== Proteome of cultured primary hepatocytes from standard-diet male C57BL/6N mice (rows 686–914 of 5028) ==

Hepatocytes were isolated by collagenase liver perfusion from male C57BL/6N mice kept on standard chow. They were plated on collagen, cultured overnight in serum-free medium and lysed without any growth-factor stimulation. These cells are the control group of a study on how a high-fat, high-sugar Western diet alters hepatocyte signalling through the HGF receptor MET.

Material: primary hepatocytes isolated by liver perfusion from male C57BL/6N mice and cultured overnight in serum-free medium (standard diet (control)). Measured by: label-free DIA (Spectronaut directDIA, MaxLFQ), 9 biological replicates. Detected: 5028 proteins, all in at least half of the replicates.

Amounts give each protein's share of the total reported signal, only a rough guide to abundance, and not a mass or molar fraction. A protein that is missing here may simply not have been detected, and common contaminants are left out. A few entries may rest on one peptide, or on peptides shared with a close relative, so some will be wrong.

- Sec31a: 0.024%
- Gpd2: 0.024%
- Nqo2: 0.024%
- Ddah1: 0.024%
- Suox: 0.024%
- Acadsb: 0.024%
- Lta4h: 0.024%
- Agl: 0.023%
- Sec61a1: 0.023%
- Ttc38: 0.023%
- Mpst: 0.023%
- Fam162a: 0.023%
- Pon3: 0.023%
- Acad8: 0.023%
- Hprt1: 0.023%
- Taf6: 0.023%
- Cct4: 0.023%
- Tecr: 0.023%
- Mpc2: 0.023%
- Ptgr3: 0.023%
- Sult1d1: 0.023%
- Rap1a: 0.023%
- Farsb: 0.023%
- Pls3: 0.023%
- Dpp4: 0.023%
- Pcyt2: 0.023%
- Nit1: 0.023%
- Hsd17b12: 0.023%
- Nampt: 0.023%
- Nat8f1: 0.023%
- P3h2: 0.023%
- Pcbp2: 0.022%
- Hnrnpd: 0.022%
- Tpt1: 0.022%
- Ube2l3: 0.022%
- Nars1: 0.022%
- Samm50: 0.022%
- Acaa1b: 0.022%
- Cct7: 0.022%
- Cpq: 0.022%
- Psme1: 0.022%
- Psmb4: 0.022%
- Txnrd1: 0.022%
- Aldh1b1: 0.022%
- Sap25: 0.022%
- Lamp2: 0.022%
- Card9: 0.022%
- Cbr4: 0.022%
- Rab11b: 0.022%
- Atp1b1: 0.021%
- Hnrnpf: 0.021%
- Rbpms: 0.021%
- Apoc1: 0.021%
- Lasp1: 0.021%
- Aadat: 0.021%
- Qars1: 0.021%
- Psmc2: 0.021%
- Iars1: 0.021%
- C3: 0.021%
- Flnb: 0.021%
- Gls2: 0.021%
- Tpmt: 0.021%
- Sfxn1: 0.021%
- Dhrs1: 0.021%
- Slc25a45: 0.021%
- Lrpprc: 0.021%
- Ap2m1: 0.021%
- Cpt1a: 0.021%
- Atad3a: 0.021%
- Cyb5a: 0.021%
- Psmc3: 0.02%
- Psme2: 0.02%
- Phyh: 0.02%
- Eif3a: 0.02%
- Pdcd10: 0.02%
- Gal3st4: 0.02%
- Hsd3b3: 0.02%
- Ybx1: 0.02%
- Eif3b: 0.02%
- Psmd2: 0.02%
- Dpp7: 0.02%
- Adhfe1: 0.02%
- Sec11a: 0.02%
- Nit2: 0.02%
- Eif5: 0.02%
- Rpl36: 0.02%
- Eif2s3x: 0.02%
- Rps17: 0.02%
- Plpbp: 0.02%
- Dnpep: 0.02%
- Lipa: 0.02%
- Letm1: 0.02%
- Vars1: 0.02%
- Dad1: 0.02%
- Vcl: 0.02%
- Ap2a1: 0.02%
- Cyp1a2: 0.019%
- Apoa1: 0.019%
- Echdc3: 0.019%
- Hnrnpm: 0.019%
- Ndufa1: 0.019%
- Isg15: 0.019%
- Hacd3: 0.019%
- Dcxr: 0.019%
- Ndufb11: 0.019%
- Hebp1: 0.019%
- Ywhah: 0.019%
- Tmed10: 0.019%
- Psmc4: 0.019%
- Gckr: 0.019%
- Gchfr: 0.019%
- Cdc42: 0.019%
- Eif4g1: 0.019%
- Rab5c: 0.019%
- Slc25a15: 0.019%
- Rmdn1: 0.019%
- Ppp2r1a: 0.019%
- Psmc1: 0.019%
- Cyp2c37: 0.019%
- Psmb5: 0.019%
- Pdhx: 0.019%
- Hdgf: 0.019%
- Cyp2c54: 0.019%
- Ppid: 0.019%
- Ugt3a1: 0.019%
- Aars1: 0.019%
- Hdhd3: 0.018%
- Hao1: 0.018%
- Gnb2: 0.018%
- Cttn: 0.018%
- Eif3c: 0.018%
- Snrpd3: 0.018%
- Psmb6: 0.018%
- Sec23a: 0.018%
- Anxa4: 0.018%
- Slc10a1: 0.018%
- Ap2b1: 0.018%
- Lcn2: 0.018%
- Acbd5: 0.018%
- Ube2d2: 0.018%
- Srsf6: 0.018%
- Oplah: 0.018%
- Auh: 0.018%
- Echdc1: 0.018%
- Psmd14: 0.018%
- Vps35: 0.018%
- Nomo1: 0.018%
- Pck1: 0.018%
- Sdhc: 0.018%
- Ctsb: 0.018%
- Eif4h: 0.018%
- Gale: 0.018%
- Eny2: 0.018%
- Atp2a2: 0.017%
- Vwa8: 0.017%
- H2-D1: 0.017%
- Kars1: 0.017%
- Arpc2: 0.017%
- Lgals9: 0.017%
- Rac1: 0.017%
- Vtn: 0.017%
- Atp5mj: 0.017%
- Nsdhl: 0.017%
- H2bc7/H2bc14/H2bc3/…: 0.017%
- Eif3g: 0.017%
- Mlycd: 0.017%
- Dnajc3: 0.017%
- Baiap2: 0.017%
- Naprt: 0.017%
- Serpina1d: 0.017%
- Plin2: 0.017%
- Acsm3: 0.017%
- Gsta2: 0.017%
- Grpel1: 0.017%
- Rpl30: 0.017%
- Sqor: 0.017%
- Ddx39b: 0.017%
- Acot2: 0.017%
- Egfr: 0.017%
- Cyp2d22: 0.017%
- Lactb: 0.017%
- Pm20d1: 0.017%
- Capza2: 0.017%
- Sult6b2: 0.017%
- Vps26a: 0.017%
- Naca: 0.017%
- Srxn1: 0.017%
- Atic: 0.017%
- Dglucy: 0.017%
- Naga: 0.017%
- Cnn3: 0.016%
- Gclm: 0.016%
- Pdcd6ip: 0.016%
- Slc39a14: 0.016%
- Psmc5: 0.016%
- Tagln2: 0.016%
- Ddx1: 0.016%
- Eif3j1: 0.016%
- Tmed9: 0.016%
- Arpc3: 0.016%
- Eif1: 0.016%
- Ppa2: 0.016%
- Cdv3: 0.016%
- Clybl: 0.016%
- Preb: 0.016%
- Impa1: 0.016%
- Mlec: 0.016%
- Rplp1: 0.016%
- Glul: 0.016%
- Cp: 0.016%
- Cand1: 0.016%
- Ppp2cb/Ppp2ca: 0.016%
- Etf1: 0.016%
- Acad12: 0.016%
- Gk: 0.016%
- Usp5: 0.016%
- Pter: 0.016%
- Cpne3: 0.016%
- Apmap: 0.016%
- Cyp4v2: 0.016%
- Aprt: 0.016%
- Pxmp2: 0.016%
- Arf4: 0.016%
- Apool: 0.016%
- Urod: 0.016%
- Pabpc4: 0.016%
- Ube2k: 0.016%
- Usp14: 0.016%
- Psmd7: 0.016%